**EML4 – EMAP like 4 in Canis lupus [A0A5F4D2S8]**

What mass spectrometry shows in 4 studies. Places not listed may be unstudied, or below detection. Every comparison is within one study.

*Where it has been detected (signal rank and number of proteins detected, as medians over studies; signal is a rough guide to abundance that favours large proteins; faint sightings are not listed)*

- MDCK cells (Canis lupus familiaris with Influenza A virus): no. 74 of 1300 (1 study)
- SI-6 cells (Canis lupus familiaris with Influenza A virus): no. 96 of 1300 (1 study)
- mammary tumor: no. 760 of 2000 (1 study)
- endothelial colony-forming cells: no. 2400 of 7200 (1 study)

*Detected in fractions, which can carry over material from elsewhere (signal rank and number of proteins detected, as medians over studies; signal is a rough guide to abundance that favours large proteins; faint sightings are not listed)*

- MDCK cells, extracellular vesicles: no. 130 of 780 (1 study)